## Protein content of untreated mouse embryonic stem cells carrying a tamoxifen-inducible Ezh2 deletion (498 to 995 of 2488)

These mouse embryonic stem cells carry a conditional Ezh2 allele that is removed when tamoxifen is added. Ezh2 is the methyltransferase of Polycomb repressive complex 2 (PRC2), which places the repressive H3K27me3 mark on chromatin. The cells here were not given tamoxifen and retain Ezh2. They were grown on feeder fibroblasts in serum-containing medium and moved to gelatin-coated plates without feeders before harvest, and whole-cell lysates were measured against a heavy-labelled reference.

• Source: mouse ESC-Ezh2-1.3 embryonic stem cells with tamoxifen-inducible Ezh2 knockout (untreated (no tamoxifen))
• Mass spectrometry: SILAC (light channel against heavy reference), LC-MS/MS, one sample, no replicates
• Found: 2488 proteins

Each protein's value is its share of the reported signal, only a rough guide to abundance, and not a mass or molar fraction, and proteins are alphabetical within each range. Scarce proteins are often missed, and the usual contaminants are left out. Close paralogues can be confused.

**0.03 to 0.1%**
• Anxa2 – Annexin A2
• Ap2a2 – AP-2 complex subunit alpha-2
• Atp6v1a – V-type proton ATPase catalytic subunit A
• Atxn10 – Ataxin-10
• Chd4 – Chromodomain-helicase-DNA-binding protein 4
• Copa – Coatomer subunit alpha
• Coro1c – Coronin-1C
• Cox4i1 – Cytochrome c oxidase subunit 4 isoform 1, mitochondrial
• Csde1 – Cold shock domain-containing protein E1
• Cul4b – Cullin-4B
• Ddx18 – ATP-dependent RNA helicase DDX18
• Dkc1 – H/ACA ribonucleoprotein complex subunit DKC1
• Dut – Deoxyuridine 5'-triphosphate nucleotidohydrolase
• Ehd1 – EH domain-containing protein 1
• Eif3g – Eukaryotic translation initiation factor 3 subunit G
• Eloc – Elongin-C
• Farsb – Phenylalanine--tRNA ligase beta subunit
• Fxr1 – RNA-binding protein FXR1
• Gcn1 – Stalled ribosome sensor GCN1
• Glo1 – Lactoylglutathione lyase
• Grpel1 – GrpE protein homolog 1, mitochondrial
• Hprt1 – Hypoxanthine-guanine phosphoribosyltransferase
• Hspg2 – Basement membrane-specific heparan sulfate proteoglycan core protein
• Immt – MICOS complex subunit Mic60
• Lonp1 – Lon protease homolog, mitochondrial
• Magoh/Magohb – Protein mago nashi homolog
• Mtch2 – Mitochondrial carrier homolog 2
• Mthfd1l – Monofunctional C1-tetrahydrofolate synthase, mitochondrial
• Myh10 – Myosin-10
• Nolc1 – Nucleolar and coiled-body phosphoprotein 1
• Npm3 – Nucleoplasmin-3
• Nup133 – Nuclear pore complex protein Nup133
• Ola1 – Obg-like ATPase 1
• Pdcd11 – Protein RRP5 homolog
• Ppp2ca/Ppp2cb – Serine/threonine-protein phosphatase 2A catalytic subunit alpha isoform
• Prkcsh – Glucosidase 2 subunit beta
• Psip1 – PC4 and SFRS1-interacting protein
• Psmb4 – Proteasome subunit beta type-4
• Rab6a/Rab6b – Ras-related protein Rab-6A
• Rbm14 – RNA-binding protein 14
• Rpa1 – Replication protein A 70 kDa DNA-binding subunit
• Rpl35a – Large ribosomal subunit protein eL33
• RTRAF – RNA transcription, translation and transport factor protein
• Sall4 – Sal-like protein 4
• Shmt1 – Serine hydroxymethyltransferase, cytosolic
• Snrpd2 – Small nuclear ribonucleoprotein Sm D2
• Srrm2 – Serine/arginine repetitive matrix protein 2
• Stoml2 – Stomatin-like protein 2, mitochondrial
• Sub1 – Activated RNA polymerase II transcriptional coactivator p15
• Sumo2 – Small ubiquitin-related modifier 2
• Tcof1 – Treacle protein
• Tubb6 – Tubulin beta-6 chain
• Ube2n – Ubiquitin-conjugating enzyme E2 N
• Uhrf1 – E3 ubiquitin-protein ligase UHRF1
• Vdac3 – Non-selective voltage-gated ion channel VDAC3

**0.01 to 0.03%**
• Abce1 – ATP-binding cassette sub-family E member 1
• Abcf2 – ATP-binding cassette sub-family F member 2
• Acaa1a/Acaa1b – 3-ketoacyl-CoA thiolase A, peroxisomal
• Acadm – Medium-chain specific acyl-CoA dehydrogenase, mitochondrial
• Acads – Short-chain specific acyl-CoA dehydrogenase, mitochondrial
• Acat2 – Acetyl-CoA acetyltransferase, cytosolic
• Acin1 – Apoptotic chromatin condensation inducer in the nucleus
• Actl6a – Actin-like protein 6A
• Actr2 – Actin-related protein 2
• Actr3 – Actin-related protein 3
• Adsl – Adenylosuccinate lyase
• Afg2a – ATPase family gene 2 protein homolog A
• Aimp1 – Aminoacyl tRNA synthase complex-interacting multifunctional protein 1
• Aimp2 – Aminoacyl tRNA synthase complex-interacting multifunctional protein 2
• Ak2 – Adenylate kinase 2, mitochondrial
• Akr1a1 – Aldo-keto reductase family 1 member A1
• Aldh18a1 – Delta-1-pyrroline-5-carboxylate synthase
• Aldh9a1 – 4-trimethylaminobutyraldehyde dehydrogenase
• Alyref/Alyref2 – THO complex subunit 4
• Anp32e – Acidic leucine-rich nuclear phosphoprotein 32 family member E
• Anxa11 – Annexin A11
• Anxa5 – Annexin A5
• Anxa7 – Annexin A7
• Ap1b1 – AP-1 complex subunit beta-1
• Api5 – Apoptosis inhibitor 5
• Apoe – Apolipoprotein E
• Aprt – Adenine phosphoribosyltransferase
• Arpc1b – Actin-related protein 2/3 complex subunit 1B
• Arpc2 – Actin-related protein 2/3 complex subunit 2
• Arpc4 – Actin-related protein 2/3 complex subunit 4
• Atox1 – Copper transport protein ATOX1
• Atp5f1d – ATP synthase F(1) complex subunit delta, mitochondrial
• Atp5me – ATP synthase F(0) complex subunit e, mitochondrial
• Atp5mg – ATP synthase F(0) complex subunit g, mitochondrial
• Atp5pf – ATP synthase peripheral stalk subunit F6, mitochondrial
• Atp6v1b2 – V-type proton ATPase subunit B, brain isoform
• Atrx – Transcriptional regulator ATRX
• Atxn2l – Ataxin-2-like protein
• Banf1 – Barrier-to-autointegration factor
• Bcat1 – Branched-chain-amino-acid aminotransferase, cytosolic
• Bcat2 – Branched-chain-amino-acid aminotransferase, mitochondrial
• Bclaf1 – Bcl-2-associated transcription factor 1
• Blmh – Bleomycin hydrolase
• Bop1 – Ribosome biogenesis protein BOP1
• Brix1 – Ribosome biogenesis protein BRX1 homolog
• Bsg – Basigin
• Bub3 – Mitotic checkpoint protein BUB3
• Calu – Calumenin
• Capza2 – F-actin-capping protein subunit alpha-2
• Cars1 – Cysteine--tRNA ligase, cytoplasmic
• Cat – Catalase
• Cbx1 – Chromobox protein homolog 1
• Cdc37 – Hsp90 co-chaperone Cdc37
• Cdc42 – Cell division control protein 42 homolog
• Cdc5l – Cell division cycle 5-like protein
• Cdk1 – Cyclin-dependent kinase 1
• Cdv3 – Protein CDV3
• Celf1 – CUGBP Elav-like family member 1
• Cfdp1 – Craniofacial development protein 1
• Chchd2 – Coiled-coil-helix-coiled-coil-helix domain-containing protein 2
• Clic1 – Chloride intracellular channel protein 1
• Cndp2 – Cytosolic non-specific dipeptidase
• Copb1 – Coatomer subunit beta
• Copb2 – Coatomer subunit beta'
• Copg1 – Coatomer subunit gamma-1
• Cops3 – COP9 signalosome complex subunit 3
• Cops4 – COP9 signalosome complex subunit 4
• Cox6b1 – Cytochrome c oxidase subunit 6B1
• Cpsf6 – Cleavage and polyadenylation specificity factor subunit 6
• Csnk2b – Casein kinase II subunit beta
• Cstf2 – Cleavage stimulation factor subunit 2
• Ctnnd1 – Catenin delta-1
• Ctps1 – CTP synthase 1
• Ctsd – Cathepsin D
• Cul2 – Cullin-2
• Cyb5r3 – NADH-cytochrome b5 reductase 3
• Cyc1 – Cytochrome c1, heme protein, mitochondrial
• Dazap1 – DAZ-associated protein 1
• Dbi – Acyl-CoA-binding protein
• Dcakd – Dephospho-CoA kinase domain-containing protein
• Ddost – Dolichyl-diphosphooligosaccharide--protein glycosyltransferase 48 kDa subunit
• Ddx27 – Probable ATP-dependent RNA helicase DDX27
• Ddx46 – Probable ATP-dependent RNA helicase DDX46
• Ddx56 – Probable ATP-dependent RNA helicase DDX56
• Ddx6 – Probable ATP-dependent RNA helicase DDX6
• Dhfr – Dihydrofolate reductase
• Dlat – Dihydrolipoyllysine-residue acetyltransferase component of pyruvate dehydrogenase complex, mitochondrial
• Dld – Dihydrolipoyl dehydrogenase, mitochondrial
• Dlst – Dihydrolipoyllysine-residue succinyltransferase component of 2-oxoglutarate dehydrogenase complex, mitochondrial
• Dnaja1 – DnaJ homolog subfamily A member 1
• Dnajc7 – DnaJ homolog subfamily C member 7
• Dnajc8 – DnaJ homolog subfamily C member 8
• Dnmt3b – DNA (cytosine-5)-methyltransferase 3B
• Dnmt3l – DNA (cytosine-5)-methyltransferase 3-like
• Dnpep – Aspartyl aminopeptidase
• Dpp3 – Dipeptidyl peptidase 3
• Drg1 – Developmentally-regulated GTP-binding protein 1
• Dtymk – Thymidylate kinase
• Ebna1bp2 – Probable rRNA-processing protein EBP2
• Echs1 – Enoyl-CoA hydratase, mitochondrial
• Eef1e1 – Eukaryotic translation elongation factor 1 epsilon-1
• Eif1/Eif1b – Eukaryotic translation initiation factor 1
• Eif1a – Eukaryotic translation initiation factor 1A
• Eif2a – Eukaryotic translation initiation factor 2A
• Eif3h – Eukaryotic translation initiation factor 3 subunit H
• Eif3j1/Eif3j2 – Eukaryotic translation initiation factor 3 subunit J-A
• Eif3k – Eukaryotic translation initiation factor 3 subunit K
• Eif4b – Eukaryotic translation initiation factor 4B
• Eif4g2 – Eukaryotic translation initiation factor 4 gamma 2
• Eif5 – Eukaryotic translation initiation factor 5
• Elob – Elongin-B
• Elp1 – Elongator complex protein 1
• Emg1 – Ribosomal RNA small subunit methyltransferase NEP1
• Enah – Protein enabled homolog
• Eppk1 – Epiplakin
• Etfb – Electron transfer flavoprotein subunit beta
• Ewsr1 – RNA-binding protein EWS
• Fam169a – Soluble lamin-associated protein of 75 kDa
• Farsa – Phenylalanine--tRNA ligase alpha subunit
• Fdps – Farnesyl pyrophosphate synthase
• Fh – Fumarate hydratase, mitochondrial
• Flnc – Filamin-C
• Fn1 – Fibronectin
• Ftsj3 – pre-rRNA 2'-O-ribose RNA methyltransferase FTSJ3
• Fubp1 – Far upstream element-binding protein 1
• Galk1 – Galactokinase
• Gar1 – H/ACA ribonucleoprotein complex subunit 1
• Get3 – ATPase GET3
• Glod4 – Glyoxalase domain-containing protein 4
• Gnai2/Gnai1 – Guanine nucleotide-binding protein G(i) subunit alpha-2
• Gnb2 – Guanine nucleotide-binding protein G(I)/G(S)/G(T) subunit beta-2
• Gnpda1 – Glucosamine-6-phosphate deaminase 1
• Gpx4 – Phospholipid hydroperoxide glutathione peroxidase GPX4
• Grwd1 – Glutamate-rich WD repeat-containing protein 1
• Gsr – Glutathione reductase, mitochondrial
• Gsta4 – Glutathione S-transferase A4
• Gstp1/Gstp2 – Glutathione S-transferase P 1
• Gtpbp4 – GTP-binding protein 4
• H1-4 – Histone H1.4
• H1-5 – Histone H1.5
• Hadha – Trifunctional enzyme subunit alpha, mitochondrial
• Hadhb – Trifunctional enzyme subunit beta, mitochondrial
• Hars1 – Histidine--tRNA ligase, cytoplasmic
• Hcfc1 – Host cell factor 1
• Hdlbp – Vigilin
• Hells – Lymphocyte-specific helicase
• Hexb – Beta-hexosaminidase subunit beta
• Hint1 – Adenosine 5'-monophosphoramidase HINT1
• Hmga1 – High mobility group protein HMG-I/HMG-Y
• Hmox1 – Heme oxygenase 1
• Hnrnpdl – Heterogeneous nuclear ribonucleoprotein D-like
• Hnrnpul2 – Heterogeneous nuclear ribonucleoprotein U-like protein 2
• Hsd17b10 – 3-hydroxyacyl-CoA dehydrogenase type-2
• Hsd17b12 – Very-long-chain 3-oxoacyl-CoA reductase
• Hsd17b4 – Peroxisomal multifunctional enzyme type 2
• Hspa14 – Heat shock 70 kDa protein 14
• Huwe1 – E3 ubiquitin-protein ligase HUWE1
• Idh1 – Isocitrate dehydrogenase [NADP] cytoplasmic
• Idh3g – Isocitrate dehydrogenase [NAD] subunit gamma 1, mitochondrial
• Igf2bp3 – Insulin-like growth factor 2 mRNA-binding protein 3
• Ilf2 – Interleukin enhancer-binding factor 2
• Ilf3 – Interleukin enhancer-binding factor 3
• Ipo11 – Importin-11
• Ipo9 – Importin-9
• Isyna1 – Inositol-3-phosphate synthase 1
• Itga6 – Integrin alpha-6
• Itgb1 – Integrin beta-1
• Itpa – Inosine triphosphate pyrophosphatase
• Itpk1 – Inositol-tetrakisphosphate 1-kinase
• Jpt2 – Jupiter microtubule associated homolog 2
• Kdm1a – Lysine-specific histone demethylase 1A
• Khdrbs1 – KH domain-containing, RNA-binding, signal transduction-associated protein 1
• Kpna3 – Importin subunit alpha-4
• Kpna4 – Importin subunit alpha-3
• Krt19 – Keratin, type I cytoskeletal 19
• Lamb1 – Laminin subunit beta-1
• Larp1 – La-related protein 1
• Las1l – Ribosomal biogenesis protein LAS1L
• Lasp1 – LIM and SH3 domain protein 1
• Lbr – Delta(14)-sterol reductase LBR
• Ldhb – L-lactate dehydrogenase B chain
• Lig1 – DNA ligase 1
• Lin28a – Protein lin-28 homolog A
• Lmnb2 – Lamin-B2
• Lrpap1 – Alpha-2-macroglobulin receptor-associated protein
• Lypla1 – Acyl-protein thioesterase 1
• Macroh2a1 – Core histone macro-H2A.1
• Mak16 – Protein MAK16 homolog
• Manf – Mesencephalic astrocyte-derived neurotrophic factor
• Map4 – Microtubule-associated protein 4
• Mapk1 – Mitogen-activated protein kinase 1
• Mapre1 – Microtubule-associated protein RP/EB family member 1
• Mdh1 – Malate dehydrogenase, cytoplasmic
• Mix23 – Protein MIX23
• Mrpl12 – Large ribosomal subunit protein bL12m
• Mrto4 – mRNA turnover protein 4 homolog
• Mt2 – Metallothionein-2
• Mta2 – Metastasis-associated protein MTA2
• Mtap – S-methyl-5'-thioadenosine phosphorylase
• Mtco2 – Cytochrome c oxidase subunit 2
• Mthfd2 – Bifunctional methylenetetrahydrofolate dehydrogenase/cyclohydrolase, mitochondrial
• Mtrex – Exosome RNA helicase MTR4
• Myef2 – Myelin expression factor 2
• Myl12b/Myl9 – Myosin regulatory light chain 12B
• Naa15 – N-alpha-acetyltransferase 15, NatA auxiliary subunit
• Naa50 – N-alpha-acetyltransferase 50
• Nap1l4 – Nucleosome assembly protein 1-like 4
• Nat10 – RNA cytidine acetyltransferase
• Ncapd2 – Condensin complex subunit 1
• Ndufa10 – NADH dehydrogenase [ubiquinone] 1 alpha subcomplex subunit 10, mitochondrial
• Ndufa4 – Cytochrome c oxidase subunit NDUFA4
• Ndufab1 – Acyl carrier protein, mitochondrial
• Ndufs1 – NADH-ubiquinone oxidoreductase 75 kDa subunit, mitochondrial
• Nhp2 – H/ACA ribonucleoprotein complex subunit 2
• Nifk – MKI67 FHA domain-interacting nucleolar phosphoprotein
• Nip7 – 60S ribosome subunit biogenesis protein NIP7 homolog
• Nit2 – Omega-amidase NIT2
• Nmt1 – Glycylpeptide N-tetradecanoyltransferase 1
• Nol6 – Nucleolar protein 6
• Nomo1 – BOS complex subunit NOMO1
• Nop2 – 28S rRNA (cytosine-C(5))-methyltransferase
• Npepps – Puromycin-sensitive aminopeptidase
• Nsfl1c – NSFL1 cofactor p47
• Nudt21 – Cleavage and polyadenylation specificity factor subunit 5
• Numa1 – Nuclear mitotic apparatus protein 1
• Nup160 – Nuclear pore complex protein Nup160
• Nup214 – Nuclear pore complex protein Nup214
• Nup35 – Nucleoporin NUP35
• Nup50 – Nuclear pore complex protein Nup50
• Nup62 – Nuclear pore glycoprotein p62
• Nup85 – Nuclear pore complex protein Nup85
• Nup98 – Nuclear pore complex protein Nup98-Nup96
• Nutf2 – Nuclear transport factor 2
• Nvl – Nuclear valosin-containing protein-like
• Oat – Ornithine aminotransferase, mitochondrial
• Ogt – UDP-N-acetylglucosamine--peptide N-acetylglucosaminyltransferase 110 kDa subunit
• Pabpn1 – Polyadenylate-binding protein 2
• Pak1ip1 – p21-activated protein kinase-interacting protein 1
• Pck2 – Phosphoenolpyruvate carboxykinase [GTP], mitochondrial
• Pdcd5 – Programmed cell death protein 5
• Pdlim1 – PDZ and LIM domain protein 1
• Pelp1 – Proline-, glutamic acid- and leucine-rich protein 1
• Pes1 – Pescadillo homolog
• Pfdn2 – Prefoldin subunit 2
• Pfkl – ATP-dependent 6-phosphofructokinase, liver type
• Pfkp – ATP-dependent 6-phosphofructokinase, platelet type
• Pgm3 – Phosphoacetylglucosamine mutase
• Pitrm1 – Presequence protease, mitochondrial
• Plaa – Phospholipase A-2-activating protein
• Plekha7 – Pleckstrin homology domain-containing family A member 7
• Plin3 – Perilipin-3
• Plrg1 – Pleiotropic regulator 1
• Pml – Protein PML
• Pmpca – Mitochondrial-processing peptidase subunit alpha
• Pmpcb – Mitochondrial-processing peptidase subunit beta
• Polr2a – DNA-directed RNA polymerase II subunit RPB1
• Polr2b – DNA-directed RNA polymerase II subunit RPB2
• Polr2e – DNA-directed RNA polymerases I, II, and III subunit RPABC1
• Polr2h – DNA-directed RNA polymerases I, II, and III subunit RPABC3
• Ppm1g – Protein phosphatase 1G
• Ppp1cb – Serine/threonine-protein phosphatase PP1-beta catalytic subunit
• Ppp2r1b – Serine/threonine-protein phosphatase 2A 65 kDa regulatory subunit A beta isoform
• Ppp2r2a/Ppp2r2d – Serine/threonine-protein phosphatase 2A 55 kDa regulatory subunit B alpha isoform
• Prdx3 – Thioredoxin-dependent peroxide reductase, mitochondrial
• Prep – Prolyl endopeptidase
• Prmt5 – Protein arginine N-methyltransferase 5
• Prpf4 – U4/U6 small nuclear ribonucleoprotein Prp4
• Prps1 – Ribose-phosphate pyrophosphokinase 1
• Prpsap1 – Phosphoribosyl pyrophosphate synthase-associated protein 1
• Psap – Prosaposin
• Psma1 – Proteasome subunit alpha type-1
• Psmb3 – Proteasome subunit beta type-3
• Psmb7 – Proteasome subunit beta type-7
• Psmd14 – 26S proteasome non-ATPase regulatory subunit 14
• Psmd4 – 26S proteasome non-ATPase regulatory subunit 4
• Psmd5 – 26S proteasome non-ATPase regulatory subunit 5
• Psmd7 – 26S proteasome non-ATPase regulatory subunit 7
• Psmd8 – 26S proteasome non-ATPase regulatory subunit 8
• Psme1 – Proteasome activator complex subunit 1
• Psme3 – Proteasome activator complex subunit 3
• Pspc1 – Paraspeckle component 1
• Ptrh2 – Peptidyl-tRNA hydrolase 2, mitochondrial
• Puf60 – Poly(U)-binding-splicing factor PUF60
• Pwp2 – Periodic tryptophan protein 2 homolog
• Rab11b/Rab11a – Ras-related protein Rab-11B
• Rab5c – Ras-related protein Rab-5C
• Rab7a – Ras-related protein Rab-7a
• Rad23b – UV excision repair protein RAD23 homolog B
• Rae1 – mRNA export factor
• Raly – RNA-binding protein Raly
• Rap1a – Ras-related protein Rap-1A
• Rbbp7 – Histone-binding protein RBBP7
• Rbm25 – RNA-binding protein 25
• Rbm8a – RNA-binding protein 8A
• Rbpj – Recombining binding protein suppressor of hairless
• Rbpms2 – RNA-binding protein with multiple splicing 2
• Rcc1 – Regulator of chromosome condensation
• Rfc4 – Replication factor C subunit 4
• Rfc5 – Replication factor C subunit 5
• Rhoa – Transforming protein RhoA
• Rif1 – Telomere-associated protein RIF1
• Rnh1 – Ribonuclease inhibitor
• Rpa2 – Replication protein A 32 kDa subunit
• Rpa3 – Replication protein A 14 kDa subunit
• Rpl29 – Large ribosomal subunit protein eL29
• Rpl36a – Large ribosomal subunit protein eL42
• Rps29 – Small ribosomal subunit protein uS14
• Rrbp1 – Ribosome-binding protein 1
• Rrm2 – Ribonucleoside-diphosphate reductase subunit M2
• Rrp1 – Ribosomal RNA processing protein 1 homolog A
• Rrp12 – RRP12-like protein
• Rrp1b – Ribosomal RNA processing protein 1 homolog B
• Rrp9 – U3 small nucleolar RNA-interacting protein 2
• Rrs1 – Ribosome biogenesis regulatory protein homolog
• Rtn4 – Reticulon-4
• S100a11 – Protein S100-A11
• Sarnp – SAP domain-containing ribonucleoprotein
• Scpep1 – Retinoid-inducible serine carboxypeptidase
• Sec13 – Protein SEC13 homolog
• Sec61b – Protein transport protein Sec61 subunit beta
• Senp3 – Sentrin-specific protease 3
• Septin11 – Septin-11
• Septin2 – Septin-2
• Septin7 – Septin-7
• Sf1 – Splicing factor 1
• Sf3a3 – Splicing factor 3A subunit 3
• Sfxn1 – Sideroflexin-1
• Skp1 – S-phase kinase-associated protein 1
• Slc2a3 – Solute carrier family 2, facilitated glucose transporter member 3
• Smarca4 – SWI/SNF-related matrix-associated actin-dependent regulator of chromatin subfamily A member 4
• Smarcad1 – SWI/SNF-related matrix-associated actin-dependent regulator of chromatin subfamily A containing DEAD/H box 1
• Smc2 – Structural maintenance of chromosomes protein 2
• Smc3 – Structural maintenance of chromosomes protein 3
• Smu1 – WD40 repeat-containing protein SMU1
• Snrnp40 – U5 small nuclear ribonucleoprotein 40 kDa protein
• Snrnp70 – U1 small nuclear ribonucleoprotein 70 kDa
• Snrpa – U1 small nuclear ribonucleoprotein A
• Snrpa1 – U2 small nuclear ribonucleoprotein A'
• Snrpc – U1 small nuclear ribonucleoprotein C
• Snrpe – Small nuclear ribonucleoprotein E
• Snrpf – Small nuclear ribonucleoprotein F
• Snrpg – Small nuclear ribonucleoprotein G
• Snx2 – Sorting nexin-2
• Sod2 – Superoxide dismutase [Mn], mitochondrial
• Srp54 – Signal recognition particle subunit SRP54
• Srpk1 – SRSF protein kinase 1
• Srrt – Serrate RNA effector molecule homolog
• Srsf10 – Serine/arginine-rich splicing factor 10
• Srsf5 – Serine/arginine-rich splicing factor 5
• Ssbp1 – Single-stranded DNA-binding protein, mitochondrial
• Sucla2 – Succinate--CoA ligase [ADP-forming] subunit beta, mitochondrial
• Suclg1 – Succinate--CoA ligase [ADP/GDP-forming] subunit alpha, mitochondrial
• Suclg2 – Succinate--CoA ligase [GDP-forming] subunit beta, mitochondrial
• Supt5h – Transcription elongation factor SPT5
• Sympk – Symplekin
• Tagln – Transgelin
• Tbl3 – Transducin beta-like protein 3
• Tcea1 – Transcription elongation factor A protein 1
• Thop1 – Thimet oligopeptidase
• Thrap3 – Thyroid hormone receptor-associated protein 3
• Timm13 – Mitochondrial import inner membrane translocase subunit Tim13
• Timm50 – Mitochondrial import inner membrane translocase subunit TIM50
• Timm8a1 – Mitochondrial import inner membrane translocase subunit Tim8 A
• Tjp2 – Tight junction protein 2
• Tmed10 – Transmembrane emp24 domain-containing protein 10
• Tmpo – Lamina-associated polypeptide 2, isoforms beta/delta/epsilon/gamma
• Tomm22 – Mitochondrial import receptor subunit TOM22 homolog
• Tomm34 – Mitochondrial import receptor subunit TOM34
• Tomm40 – Mitochondrial import receptor subunit TOM40 homolog
• Tomm70 – Mitochondrial import receptor subunit TOM70
• Tpm1 – Tropomyosin alpha-1 chain
• Tpp2 – Tripeptidyl-peptidase 2
• Tra2a – Transformer-2 protein homolog alpha
• Tra2b – Transformer-2 protein homolog beta
• Trip12 – E3 ubiquitin-protein ligase TRIP12
• Tsr1 – Pre-rRNA-processing protein TSR1 homolog
• Tuba4a – Tubulin alpha-4A chain
• Txndc5 – Thioredoxin domain-containing protein 5
• Txnl1 – Thioredoxin-like protein 1
• Ubap2l – Ubiquitin-associated protein 2-like
• Ube2i – SUMO-conjugating enzyme UBC9
• Ube2k – Ubiquitin-conjugating enzyme E2 K
• Ube2l3 – Ubiquitin-conjugating enzyme E2 L3
• Ube2v1 – Ubiquitin-conjugating enzyme E2 variant 1
• Ubqln1 – Ubiquilin-1
• Ubr4 – E3 ubiquitin-protein ligase UBR4
• Ubtf – Nucleolar transcription factor 1
• Uchl3/Uchl4 – Ubiquitin carboxyl-terminal hydrolase isozyme L3
• Uchl5 – Ubiquitin carboxyl-terminal hydrolase isozyme L5
• Uggt1 – UDP-glucose:glycoprotein glucosyltransferase 1
• Upf1 – Regulator of nonsense transcripts 1
• Uqcrb – Cytochrome b-c1 complex subunit 7
• Uqcrfs1 – Cytochrome b-c1 complex subunit Rieske, mitochondrial
• Uqcrh – Cytochrome b-c1 complex subunit 6, mitochondrial
• Usp10 – Ubiquitin carboxyl-terminal hydrolase 10
• Usp14 – Ubiquitin carboxyl-terminal hydrolase 14
• Usp5 – Ubiquitin carboxyl-terminal hydrolase 5
• Usp9x – Ubiquitin carboxyl-terminal hydrolase 9X
• Utp18 – U3 small nucleolar RNA-associated protein 18 homolog
• Utp20 – Small subunit processome component 20 homolog
• Vapa – Vesicle-associated membrane protein-associated protein A
• Vcl – Vinculin
• Vps35 – Vacuolar protein sorting-associated protein 35
• Wars1 – Tryptophan--tRNA ligase, cytoplasmic
• Wdr12 – Ribosome biogenesis protein WDR12
• Wdr18 – WD repeat-containing protein 18
• Wdr3 – WD repeat-containing protein 3
• Wdr43 – WD repeat-containing protein 43
• Wdr75 – WD repeat-containing protein 75
• Wdr77 – Methylosome protein WDR77
• Xrcc5 – X-ray repair cross-complementing protein 5
• Yars1 – Tyrosine--tRNA ligase, cytoplasmic

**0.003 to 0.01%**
• Atp1b1 – Sodium/potassium-transporting ATPase subunit beta-1
• Bcas2 – Pre-mRNA-splicing factor SPF27
• Bud31 – Protein BUD31 homolog
• Capza1 – F-actin-capping protein subunit alpha-1
• Clta – Clathrin light chain A
• Cnpy2 – Protein canopy homolog 2
• Ctnna2 – Catenin alpha-2
• Dync1li1 – Cytoplasmic dynein 1 light intermediate chain 1
• Eci1 – Enoyl-CoA delta isomerase 1, mitochondrial
• Efl1 – Elongation factor-like GTPase 1
• Fkbp8 – Peptidyl-prolyl cis-trans isomerase FKBP8
• Gfm1 – Elongation factor G, mitochondrial
• Kat7 – Histone acetyltransferase KAT7
• Lsm2 – U6 snRNA-associated Sm-like protein LSm2
• Mbd3 – Methyl-CpG-binding domain protein 3
• Napa – Alpha-soluble NSF attachment protein
• Nsf – Vesicle-fusing ATPase
• Nup37 – Nucleoporin Nup37
• Opa1 – Dynamin-like GTPase OPA1, mitochondrial
• Otub1 – Ubiquitin thioesterase OTUB1
• Pgls – 6-phosphogluconolactonase
• Ppil1 – Peptidyl-prolyl cis-trans isomerase-like 1
• Ppp4c – Serine/threonine-protein phosphatase 4 catalytic subunit
• Raver1 – Ribonucleoprotein PTB-binding 1
• Rfc2 – Replication factor C subunit 2
• Sar1a – Small COPII coat GTPase SAR1A
• Smc4 – Structural maintenance of chromosomes protein 4
• Snx5 – Sorting nexin-5
• Trim25 – E3 ubiquitin/ISG15 ligase TRIM25
• U2surp – U2 snRNP-associated SURP motif-containing protein
• Uba6 – Ubiquitin-like modifier-activating enzyme 6